Title: Clathrin light chain B (Cltb) in Rattus norvegicus

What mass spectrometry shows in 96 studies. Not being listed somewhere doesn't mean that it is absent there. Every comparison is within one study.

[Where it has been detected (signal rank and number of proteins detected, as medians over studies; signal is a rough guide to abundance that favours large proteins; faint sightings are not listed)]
• glomerulus; #110 of 6200 (1 study)
• kidney tubules; #290 of 5900 (1 study)
• INS-1 832/13 cells; #210 of 3200 (1 study)
• visual cortex; #190 of 1900 (1 study)
• neocortex; #280 of 3300 (1 study)
• nucleus accumbens; #380 of 5900 (2 studies, 170 to 590)
• frontal cortex; #380 of 5800 (2 studies, 210 to 540)
• medial prefrontal cortex; #380 of 4500 (1 study)
• hippocampus; #380 of 4200 (10 studies, middle half 330 to 430)
• trigeminal ganglion; #410 of 4800 (1 study)
• lateral septum; #380 of 3800 (1 study)
• cerebral cortex; #400 of 3900 (1 study)
• cerebellum molecular layer; #480 of 5100 (1 study)
• medial amygdala; #460 of 4500 (1 study)
• brain; #390 of 3200 (9 studies, middle half 350 to 480)
• cultured neuronal cells; #560 of 6300 (1 study)
• PC12 cells; #440 of 3600 (3 studies, 300 to 690)
• spinal cord; #560 of 5500 (4 studies, 480 to 700)
• cortical neurons; #450 of 3300 (2 studies, 370 to 540)
• cerebellar white matter; #560 of 4900 (1 study)
• submandibular gland; #630 of 4700 (1 study)
• bone marrow mesenchymal stromal cells; #810 of 7300 (1 study)
• atrial cardiomyocytes; #640 of 4400 (1 study)
• left atrium; #720 of 5600 (1 study)
• right atrium; #760 of 5700 (1 study)
• lung; #730 of 5100 (3 studies, 650 to 770)
• cardiomyocytes; #660 of 4000 (3 studies, 300 to 1000)
• heart; #690 of 4000 (11 studies, middle half 480 to 770)
• left ventricle; #870 of 5400 (1 study)
• right ventricle; #750 of 3200 (2 studies, 450 to 1100)
• cardiac fibroblasts; #730 of 2800 (1 study)
• retina; #360 of 690 (1 study)
• heart left ventricle; #800 of 3300 (4 studies, 630 to 1100)
• spinal dorsal horn; #590 of 1700 (1 study)
• kidney; #900 of 4000 (6 studies, 710 to 1100)
• INS-1E cells; #1300 of 6300 (2 studies, 430 to 2100)
• spleen; #990 of 2600 (1 study)
• INS-1 cells; #1400 of 5000 (1 study)
• heart ventricle; #920 of 2100 (1 study)
• muscle; #760 of 1400 (1 study)
• oligodendrocyte precursor cells; #1200 of 3400 (1 study)
• neurointermediate lobe of pituitary; #1700 of 7400 (2 studies, 1700 to 1800)
• skeletal muscle; #1000 of 2600 (2 studies, 930 to 1200)
• liver; #1300 of 3300 (12 studies, middle half 890 to 1600)
• colon; #950 of 1800 (1 study)
• C6 cells; #830 of 1300 (1 study)
• testis; #1400 of 3000 (4 studies, 1100 to 1600)
• Sertoli cells; #1800 of 4400 (1 study)
• spermatocytes; #2500 of 4300 (1 study)
• primitive heart tube; #3300 of 7100 (1 study)
• thymus; #2500 of 3800 (1 study)
• astrocytes; #2600 of 3700 (1 study)
• heart primordium; #3600 of 7200 (1 study)
• spermatids; #2800 of 4200 (1 study)

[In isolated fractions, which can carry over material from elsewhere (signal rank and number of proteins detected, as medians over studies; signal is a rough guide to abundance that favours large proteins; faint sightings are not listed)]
• precision-cut lung slices, culture medium; #51 of 220 (1 study)
• cultured neuronal cells, culture medium; #360 of 2900 (1 study)
• frontal cortex, synaptosomes; #580 of 6700 (1 study)
• liver, microsomes; #600 of 5400 (1 study)
• hippocampus, synaptosomes; #450 of 2100 (1 study)
• striatum, membranes; #570 of 2400 (1 study)
• INS-1E cells, nucleus; #1200 of 9300 (1 study)
• hippocampus, synaptoneurosomes; #880 of 3800 (1 study)
• INS-1E cells, cytoplasm; #1200 of 6800 (1 study)
• INS-1E cells, membranes; #2300 of 9300 (1 study)

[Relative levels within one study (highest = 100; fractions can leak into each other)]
• brain 100, heart 60, kidney 27, lung 26, down to testis 11
• lung 100, kidney 95, skeletal muscle 55, testis 46
• brain 100, kidney 43, liver 32, testis 26
• fractions of INS-1E cells: nucleus 100, cytoplasm 78, whole 38, membranes 29

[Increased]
• myocardial infarction vs sham operation, 15 days after operation — heart tissue of rats — 2.1x (n=3)
• 3 days of differentiation vs undifferentiated myoblasts — membrane-enriched fraction of rat L6 myoblast cell line differentiated into myotubes — 1.5x (n=3)
• 7-day myotubes vs undifferentiated myoblasts — membrane-enriched fraction of rat L6 myoblast cell line differentiated into myotubes — 1.5x (n=3)

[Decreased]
• angiotumoroid (tumor cells plus microvascular fragments) vs tumor cell spheroid — angiotumoroids of primary rat breast tumor cells co-cultured with adipose-derived microvascular fragments in low-attachment culture vs spheroids of primary rat breast tumor cells grown in low-attachment culture — 1.7x (n=4)
• Tbx18 transduction vs GFP transduction — neonatal rat ventricular myocytes in culture — 1.6x (n=5)
• 3D spheroid culture vs 2D monolayer culture — primary cells from DMBA-induced mammary tumours of female Wistar rats, expanded in culture — 1.7x (n=5)

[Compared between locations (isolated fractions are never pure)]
• brain vs liver — Rattus norvegicus — 3.2x higher (n=3)
• defect callus with scaffold vs contralateral bone, diabetic rats, 21 days — femoral bone tissue of rats — 2.2x higher (n=4)
• cytoplasm vs total lysate — Rattus norvegicus INS-1E cells — 1.6x higher (n=3)
• nucleus vs total lysate — Rattus norvegicus INS-1E cells — 2.5x higher (n=3)
• tubules vs glomeruli, after ex vivo perifusion — Rattus norvegicus — 2.1x lower (n=3)
• liver vs brain — Rattus norvegicus — 4.1x lower (n=8, technical repeats)
• skeletal muscle vs heart — Rattus norvegicus — 3x lower (n=8, technical repeats)
• leg muscle vs kidney — Rattus norvegicus — 1.6x lower (n=4)
• testis vs kidney — Rattus norvegicus — 2x lower (n=4)